PMDH2, Malate dehydrogenase 2, peroxisomal in Arabidopsis thaliana

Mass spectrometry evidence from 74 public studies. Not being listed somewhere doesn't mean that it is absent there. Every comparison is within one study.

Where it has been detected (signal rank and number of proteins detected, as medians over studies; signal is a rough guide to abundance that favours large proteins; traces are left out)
  rosette [rank 83 of 2500 (5 studies, 66 to 270)]
  seedling (Arabidopsis thaliana with Actinacidiphila cocklensis) [rank 89 of 2400 (1 study)]
  seedling (Arabidopsis thaliana with Actinacidiphila bryophytorum) [rank 93 of 2400 (1 study)]
  shoot [rank 130 of 4100 (6 studies, 32 to 3000)]
  leaf [rank 90 of 2100 (17 studies, middle half 76 to 110)]
  whole plant [rank 280 of 4600 (5 studies, 47 to 760)]
  seedling [rank 260 of 3800 (20 studies, middle half 130 to 510)]
  leaf epidermis (Arabidopsis thaliana with Fusarium graminearum) [rank 260 of 3600 (1 study)]
  leaf epidermis [rank 270 of 3700 (1 study)]
  root [rank 1900 of 4500 (3 studies, 1300 to 4900)]
  dry seed [rank 2000 of 2800 (1 study)]
  seed [rank 3700 of 7800 (1 study)]
  cell suspension culture [rank 3300 of 4800 (1 study)]

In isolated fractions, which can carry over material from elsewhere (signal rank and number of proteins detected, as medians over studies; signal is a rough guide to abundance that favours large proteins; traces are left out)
  leaf, ammonium sulfate fraction [rank 29 of 1300 (1 study)]
  leaf, cell wall [rank 130 of 2300 (1 study)]
  leaf, thylakoid BN-PAGE band 1 [rank 57 of 460 (1 study)]
  shoot, thylakoids [rank 150 of 2600 (1 study)]
  chloroplasts [rank 130 of 2000 (2 studies, 61 to 210)]
  leaf, thylakoid membranes [rank 150 of 1100 (3 studies, 100 to 180)]
  leaf apoplast, apoplastic fluid [rank 180 of 1400 (2 studies, 150 to 200)]
  leaf apoplast, apoplastic fluid (Arabidopsis thaliana with Albugo laibachii) [rank 230 of 2000 (1 study)]
  leaf, membranes [rank 290 of 2600 (1 study)]
  cotyledon, soluble fraction [rank 260 of 1800 (1 study)]
  leaf apoplast, apoplastic fluid (Arabidopsis thaliana with Albugo candida) [rank 310 of 2000 (1 study)]
  leaf, apoplastic fluid [rank 320 of 1300 (1 study)]

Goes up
  apoplastic cell wall-associated proteins extracted with CaCl2 from rosettes of Arabidopsis thaliana accession Col-0 | cold acclimation vs non-acclimated | 1.6-fold (n=4)
  whole seedlings of Arabidopsis thaliana Col-0 grown 3 days in the dark | 24 h white light vs 0 h (etiolated) | 3.1-fold (n=3)
  whole seedlings of Arabidopsis thaliana Col-0 grown 3 days in the dark | 48 h white light vs 0 h (etiolated) | 4.6-fold (n=3)
  whole seedlings of Arabidopsis thaliana Col-0 grown 3 days in the dark | 72 h white light vs 0 h (etiolated) | 7.1-fold (n=3)
  whole seedlings of Arabidopsis thaliana Col-0 grown 3 days in the dark | 96 h white light vs 0 h (etiolated) | 7.1-fold (n=3)
  Arabidopsis thaliana cell suspension cultures | light-grown vs dark-grown | 13-fold (n=4)

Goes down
  rosette leaves of hydroponically grown Arabidopsis thaliana Col-0 plants | iron deficiency vs control | 1.8-fold (n=4)
  rosette leaves of hydroponically grown Arabidopsis thaliana Col-0 plants | simultaneous copper and iron deficiency vs control | 1.9-fold (n=4)
  leaves of Arabidopsis thaliana | amiNAA10 knockdown vs wild type | 1.6-fold (n=3)
  leaves of 28-day-old Arabidopsis thaliana plants | pNHP1 line vs wild type | 1.6-fold (n=3)
  leaves of 28-day-old Arabidopsis thaliana plants | pNHP2 line vs wild type | 1.6-fold (n=3)
  seeds of Arabidopsis thaliana accession Cvi-0 | imbibed (48 h) vs after-ripened seeds, monosomal fraction | 6-fold (n=3)
  seeds of Arabidopsis thaliana accession Cvi-0 vs seeds of Arabidopsis thaliana accession Col-0 | Cvi-0 vs Col-0, imbibed seeds, monosomal fraction | 2.1-fold (n=3)
  seedlings of Arabidopsis thaliana Col-0 | gun1-101 clpc1 double mutant (20 days) vs wild type (11 days) | 2.1-fold (n=3)
  3-day-old Arabidopsis thaliana seedlings | bpg2 mutant with heterozygous uS10c deletion vs wild type | 2.5-fold (n=3)
  seedlings of Arabidopsis thaliana Col-0 | 150 mM NaCl for 2 days vs untreated, in Col-0 | 2.2-fold (n=3)
  6-day-old Arabidopsis thaliana Col-0 seedlings | lincomycin vs untreated, in Col-0 | 21-fold (n=3)
  6-day-old Arabidopsis thaliana gun1-102 mutant seedlings | lincomycin vs untreated, in gun1-102 mutant | 15-fold (n=3)
  whole Arabidopsis thaliana plants | var1-1 mutant vs wild type, under cold stress at 12 °C | 3.1-fold (n=3)
  shoots of 14-day-old Arabidopsis thaliana seedlings grown on MS Gelzan plates | proUBQ10::sfGFP-MfnG (OMY-producing) vs wild type | 1.6-fold (n=3)
  Arabidopsis thaliana Col-0 plants | nitrogen starvation vs control with nitrogen | 3.6-fold (n=4)
  Arabidopsis thaliana plants | nitrogen starvation vs control with nitrogen, in atg5 knockout | 2.5-fold (n=4)
  Arabidopsis thaliana plants | nitrogen starvation vs control with nitrogen, in atg7 knockout | 1.8-fold (n=4)
  Arabidopsis thaliana plants | nitrogen starvation vs control with nitrogen, in atg8 nine-gene mutant | 1.8-fold (n=4)

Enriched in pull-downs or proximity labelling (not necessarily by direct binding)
  anti-GFP pull-downs from Arabidopsis thaliana seedlings | GFP-FREE1 pull-down vs GFP alone | quantified only in GFP-FREE1 (n=3)
  AtGRP7 RNA-bait pull-downs from nuclear protein extract of Arabidopsis thaliana seedlings vs empty-bead pull-downs from nuclear protein extract of Arabidopsis thaliana seedlings | AtGRP7 RNA bait pull-down vs empty beads | 56-fold (n=4)